## Mus musculus Csde1 (Cold shock domain-containing protein E1) (entries 1 to 222 of 445)

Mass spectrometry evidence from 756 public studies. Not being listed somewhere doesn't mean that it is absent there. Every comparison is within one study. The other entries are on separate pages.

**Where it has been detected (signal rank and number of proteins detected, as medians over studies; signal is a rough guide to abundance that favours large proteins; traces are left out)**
NSC-34 cells: rank 160 of 6300 (1 study)
spinal cord neural stem cells: rank 150 of 5400 (1 study)
N9 microglia: rank 180 of 6300 (1 study)
B16 cells: rank 190 of 5600 (1 study)
B16-F10 cells: rank 230 of 7400 (1 study)
somites: rank 300 of 7500 (1 study)
LLC cells: rank 260 of 5500 (1 study)
MH22a cells: rank 280 of 6300 (1 study)
ML-1 cells: rank 300 of 7000 (1 study)
cortical neurons (Mus musculus with West Nile virus): rank 260 of 4800 (1 study)
anterior presomitic mesoderm: rank 320 of 7500 (1 study)
E0771 cells: rank 300 of 6000 (1 study)
posterior presomitic mesoderm: rank 330 of 7400 (1 study)
spinal cord stem cell cultures: rank 280 of 4900 (1 study)
blood progenitor cells: rank 360 of 8300 (1 study)
thalamus: rank 370 of 8800 (1 study)
muscle satellite cells: rank 220 of 2700 (1 study)
activated CD4+ T cells: rank 300 of 4600 (2 studies, 270 to 320)
embryo head: rank 380 of 7400 (1 study)
Ba/F3 cells: rank 340 of 4900 (3 studies, 330 to 390)
head: rank 380 of 5800 (1 study)
lymph node T cells: rank 420 of 7000 (1 study)
KP-1 cells: rank 310 of 3600 (1 study)
diaphragm: rank 410 of 6100 (1 study)
neocortex: rank 390 of 5100 (1 study)
bone marrow inflammatory monocytes: rank 440 of 6700 (1 study)
kidney medullary cells: rank 360 of 4200 (1 study)
spermatocytes: rank 470 of 7000 (1 study)
lung tumor-derived cells: rank 240 of 1800 (1 study)
Hoxb8-FL cells: rank 320 of 2600 (1 study)
spermatogonia: rank 480 of 5900 (2 studies, 410 to 560)
retinal progenitor cells: rank 430 of 4700 (1 study)
Th2 cells: rank 540 of 7200 (2 studies, 490 to 580)
fibroblasts: rank 520 of 6400 (2 studies, 390 to 640)
tenocytes: rank 520 of 6200 (1 study)
MutuDC cells: rank 540 of 6400 (1 study)
CLU177 cells: rank 430 of 4100 (1 study)
spinal cord macrophages: rank 620 of 8400 (1 study)
neuroblastoma tumor: rank 630 of 8200 (2 studies, 530 to 740)
embryonic cerebral cortex: rank 550 of 6200 (2 studies, 540 to 550)
forebrain excitatory neurons: rank 480 of 4700 (1 study)
KPK cells: rank 440 of 3700 (1 study)
iKras PDAC cells: rank 540 of 5100 (1 study)
cytotoxic T cells: rank 630 of 6600 (5 studies, 530 to 640)
cortical astrocytes: rank 490 of 3900 (2 studies, 180 to 790)
prefrontal cortex: rank 590 of 5600 (4 studies, 390 to 690)
MPC3 cells: rank 400 of 2500 (1 study)
colon (Mus musculus with Citrobacter rodentium): rank 550 of 4700 (1 study)
leukemia stem cells: rank 620 of 6100 (2 studies, 320 to 920)
activated B cells: rank 710 of 7800 (2 studies, 520 to 900)
T-cell blasts: rank 520 of 4100 (1 study)
colon epithelium (Mus musculus with Citrobacter rodentium): rank 650 of 6300 (1 study)
C2C12 cells: rank 650 of 6100 (2 studies, 600 to 690)
activated splenocytes: rank 590 of 5000 (1 study)
J774A.1 cells: rank 650 of 5900 (1 study)
immortalized macrophages: rank 500 of 3400 (2 studies, 290 to 700)
CD8+ T cells: rank 680 of 6500 (15 studies, middle half 460 to 1600)
dorsal root ganglion: rank 750 of 7900 (3 studies, 430 to 980)
submandibular gland: rank 540 of 3900 (1 study)
lens: rank 490 of 3100 (2 studies, 450 to 520)
mIMCD-3 cells: rank 640 of 5100 (2 studies, 450 to 820)
podocytes: rank 660 of 5500 (2 studies, 600 to 720)
pluripotent stem cells: rank 750 of 7000 (1 study)
round spermatids: rank 700 of 6100 (2 studies, 470 to 940)
tail tendon: rank 440 of 2300 (1 study)
muscle: rank 540 of 3500 (3 studies, 350 to 600)
RAW264.7 cells: rank 640 of 4900 (5 studies, 530 to 960)
colon epithelial cells: rank 700 of 5800 (4 studies, 420 to 1700)
primary neurons: rank 890 of 9200 (1 study)
embryonic stem cells: rank 650 of 4900 (26 studies, middle half 440 to 830)
AML cells: rank 700 of 5600 (1 study)
gastruloids: rank 670 of 5000 (1 study)
induced regulatory T cells: rank 580 of 3800 (1 study)
naive CD4+ T cells: rank 590 of 3800 (3 studies, 470 to 2000)
TtT/GF cells: rank 430 of 2000 (1 study)
BV-2 cells: rank 760 of 6000 (5 studies, 440 to 980)
RIL-175 cells: rank 440 of 1900 (1 study)
Pfa1 cells: rank 640 of 4100 (1 study)
lung tumor: rank 710 of 5000 (2 studies, 570 to 850)
sublingual gland: rank 640 of 3900 (1 study)
neural progenitor cells: rank 500 of 2400 (3 studies, 430 to 690)
hematopoietic progenitor cells: rank 840 of 6600 (1 study)
embryonic fibroblasts: rank 720 of 4800 (26 studies, middle half 540 to 920)
LM3 cells: rank 790 of 5800 (1 study)
immortalized bone marrow-derived macrophages: rank 700 of 4400 (5 studies, 450 to 930)
pericytes: rank 740 of 5000 (1 study)
NIH-3T3 cells: rank 690 of 4300 (9 studies, middle half 520 to 780)
skin fibroblasts: rank 790 of 5400 (1 study)
preCFU-E bone marrow progenitors: rank 720 of 4400 (1 study)
neural stem cells: rank 650 of 3600 (4 studies, 490 to 790)
BMA3.1A7 cells: rank 820 of 5500 (1 study)
cortico-hippocampal neurons: rank 680 of 3800 (1 study)
bEnd.3 cells: rank 810 of 5300 (2 studies, 780 to 830)
mini-oocytes: rank 870 of 6000 (1 study)
small cell lung cancer cells: rank 850 of 5700 (1 study)
CGR8 cells: rank 870 of 6000 (1 study)
NCU10K cells: rank 670 of 3600 (1 study)
glomeruli: rank 1100 of 9700 (1 study)
MEF cells: rank 800 of 5100 (1 study)
cortical neurons: rank 790 of 4900 (9 studies, middle half 620 to 1100)
lung fibroblasts: rank 950 of 7100 (1 study)
CT26 cells: rank 530 of 2100 (1 study)
cardiac outflow tract: rank 920 of 6200 (1 study)
Neuro-2a cells: rank 980 of 6900 (3 studies, 730 to 1200)
primary myoblasts: rank 850 of 5000 (2 studies, 840 to 850)
lineage-negative bone marrow cells: rank 760 of 4000 (1 study)
pancreas: rank 830 of 4800 (4 studies, 590 to 1300)
pancreatic cancer organoids: rank 860 of 5100 (1 study)
T cells: rank 940 of 6100 (3 studies, 460 to 1100)
RAW264.7 cells (Mus musculus with Streptococcus suis): rank 640 of 2800 (1 study)
pancreatic epithelial cells: rank 890 of 5400 (1 study)
Paneth cells (Mus musculus with Salmonella enterica): rank 820 of 4600 (1 study)
blastocyst: rank 810 of 4300 (4 studies, 610 to 1200)
AML12 cells: rank 790 of 4100 (3 studies, 570 to 860)
Paneth cells: rank 850 of 4600 (1 study)
LSK hematopoietic stem and progenitor cells: rank 490 of 1500 (1 study)
bone marrow pro/pre-B cells: rank 820 of 4200 (1 study)
ventral tegmental area: rank 720 of 3200 (1 study)
cultured hippocampal neurons: rank 840 of 4400 (1 study)
hippocampal neurons: rank 1100 of 7300 (2 studies)
IMG microglial cells: rank 1100 of 7700 (2 studies, 1000 to 1200)
spleen: rank 1100 of 6300 (12 studies, middle half 730 to 1700)
visceral adipose tissue: rank 1100 of 6300 (2 studies, 500 to 1600)
cerebral cortex: rank 910 of 4500 (15 studies, middle half 690 to 1200)
osteoclasts: rank 790 of 3400 (1 study)
ovary: rank 1100 of 6900 (2 studies, 1000 to 1300)
small intestine: rank 1100 of 6000 (2 studies, 660 to 1500)
8-cell embryo: rank 850 of 3900 (2 studies, 840 to 860)
Th17 cells: rank 930 of 4600 (2 studies, 660 to 1200)
large intestine: rank 1200 of 7300 (1 study)
gonadal adipose tissue: rank 1100 of 6400 (1 study)
preosteoclasts: rank 1000 of 5600 (1 study)
Hoxb8 progenitor cells: rank 960 of 4800 (1 study)
testis: rank 1100 of 5500 (8 studies, middle half 560 to 1400)
alveolar type 2 cells: rank 870 of 3700 (1 study)
B cells: rank 1100 of 6000 (3 studies, 980 to 2200)
liver sinusoidal endothelial cells: rank 1200 of 6500 (1 study)
forebrain: rank 1000 of 4700 (2 studies, 830 to 1200)
morula: rank 850 of 3300 (3 studies, 710 to 890)
blood myeloid cells: rank 1200 of 6000 (1 study)
brain: rank 990 of 4400 (45 studies, middle half 720 to 1300)
thymus: rank 1300 of 7800 (3 studies, 730 to 2000)
pre-B cells: rank 820 of 3000 (2 studies, 500 to 1100)
midbrain: rank 1100 of 5100 (1 study)
pancreatic cancer cells: rank 1300 of 7100 (1 study)
reprogrammed hepatocytes: rank 930 of 3800 (1 study)
cancer-associated fibroblasts: rank 1100 of 5500 (1 study)
mesangial cells: rank 900 of 3500 (1 study)
cortical GFP-negative cells: rank 950 of 3900 (2 studies, 590 to 1300)
Y1 cells: rank 890 of 3400 (1 study)
paw skin: rank 1300 of 6900 (2 studies, 1200 to 1300)
striatum: rank 1100 of 5100 (9 studies, middle half 930 to 1300)
lung adenocarcinoma cells: rank 1100 of 5500 (1 study)
heart left ventricle: rank 1100 of 4600 (4 studies, 740 to 1600)
frontal cortex: rank 1100 of 5400 (2 studies, 940 to 1300)
subcutaneous adipose tissue: rank 1200 of 6200 (2 studies, 880 to 1600)
CD4+ T cells: rank 1300 of 7100 (7 studies, 360 to 1600)
extensor digitorum longus muscle: rank 910 of 3400 (2 studies, 710 to 1100)
mammary tumor cells: rank 830 of 2800 (2 studies, 360 to 1300)
muscle stem cells: rank 1200 of 5900 (2 studies, 900 to 1600)
C2C12 myoblasts: rank 670 of 1700 (1 study)
oocytes: rank 860 of 2800 (6 studies, 320 to 1600)
epididymal white adipose tissue: rank 1100 of 4800 (5 studies, 690 to 2000)
γδT17 cells: rank 1300 of 6100 (1 study)
cortical cultures: rank 840 of 2700 (2 studies, 700 to 980)
hippocampal CA pyramidal cell layer: rank 1000 of 3800 (1 study)
jejunum: rank 1200 of 5400 (3 studies, 850 to 1300)
aorta: rank 1100 of 4400 (3 studies, 810 to 1400)
stomach: rank 1400 of 7700 (3 studies, 1200 to 1800)
Hoxb8-derived macrophages: rank 1200 of 5100 (2 studies, 850 to 1500)
cortical projection neurons: rank 630 of 1400 (1 study)
muscle-tendon junction: rank 970 of 3400 (1 study)
astrocytes: rank 1400 of 6800 (2 studies, 1300 to 1500)
hippocampus: rank 1100 of 4300 (42 studies, middle half 800 to 1500)
natural killer cells: rank 1100 of 4600 (2 studies, 780 to 1500)
glomerular endothelial cells: rank 1100 of 4000 (1 study)
intestinal organoids: rank 1100 of 4600 (3 studies, 740 to 1400)
nucleus pulposus: rank 1100 of 4300 (1 study)
preMegE bone marrow progenitors: rank 1100 of 4200 (1 study)
alveolar macrophages: rank 1100 of 4000 (1 study)
cardiomyocytes: rank 1300 of 5800 (2 studies, 740 to 1900)
intestine: rank 1300 of 6000 (4 studies, 620 to 2600)
cardiac endothelial cells: rank 810 of 2100 (1 study)
embryo: rank 1300 of 5400 (2 studies, 490 to 2100)
Pfa1 embryonic fibroblasts: rank 760 of 1900 (1 study)
peritoneal exudate cells: rank 1200 of 4700 (1 study)
femur: rank 1400 of 6200 (1 study)
kidney: rank 1300 of 5100 (23 studies, middle half 1100 to 1600)
C2C12 myotubes: rank 1100 of 3700 (4 studies, 660 to 1400)
forearm bone: rank 1400 of 6400 (1 study)
skeletal muscle: rank 1000 of 3500 (14 studies, middle half 760 to 1400)
pancreatic islets: rank 1400 of 5900 (5 studies, 1200 to 1800)
kidney glomerulus: rank 1700 of 8800 (1 study)
bone marrow: rank 1200 of 4400 (4 studies, 910 to 1300)
cortical cultures (Mus musculus with Human alphaherpesvirus 1): rank 1200 of 4100 (1 study)
cecum: rank 1200 of 4200 (1 study)
ileum: rank 1400 of 6100 (1 study)
thoracic aorta: rank 1600 of 7900 (1 study)
spleen B cells: rank 1400 of 5900 (2 studies, 1200 to 1600)
pelvis: rank 1500 of 6100 (1 study)
bone marrow monocytes: rank 1200 of 4100 (1 study)
macrophages: rank 1400 of 5500 (2 studies, 1200 to 1600)
bone marrow-derived macrophages: rank 1100 of 3600 (13 studies, middle half 800 to 1200)
cerebellum: rank 1300 of 4500 (10 studies, middle half 1000 to 1500)
cultured microglia: rank 1600 of 7000 (1 study)
Purkinje cells: rank 970 of 2600 (1 study)
liver: rank 1300 of 4800 (84 studies, middle half 910 to 1700)
activated T cells: rank 900 of 2300 (1 study)
gastric epithelial cells: rank 1300 of 4400 (1 study)
peripheral nerve: rank 1000 of 2900 (1 study)
gastrocnemius muscle: rank 1100 of 3400 (5 studies, 600 to 1800)
back skin: rank 1200 of 3600 (1 study)
granulosa cells: rank 1100 of 3200 (1 study)
flexor digitorum brevis muscle: rank 790 of 1700 (1 study)
kidney tubules: rank 1500 of 6100 (2 studies, 1000 to 2000)
inhibitory forebrain neurons: rank 1200 of 3800 (1 study)
mast cells: rank 1600 of 6600 (1 study)
proximal colon: rank 1500 of 5900 (1 study)
4-cell embryo: rank 1200 of 3600 (2 studies, 1100 to 1300)
calvarial osteoblasts: rank 1400 of 4800 (1 study)
corpus callosum: rank 1400 of 5100 (2 studies, 1300 to 1500)
distal colon: rank 1500 of 6000 (1 study)